# Candida albicans OYE32 (Oye32p)

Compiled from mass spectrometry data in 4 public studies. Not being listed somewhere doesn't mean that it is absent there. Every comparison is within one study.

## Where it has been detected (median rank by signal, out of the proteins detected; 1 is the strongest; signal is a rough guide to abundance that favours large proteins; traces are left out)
cultured cells  #1700 of 3600 (3 studies, 590 to 2600)
bone marrow-derived macrophages (Mus musculus with Candida albicans)  #3800 of 9300 (1 study)

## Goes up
Candida albicans SC5314 cells; Lee medium vs YNB minimal medium: 2.4× (n=4)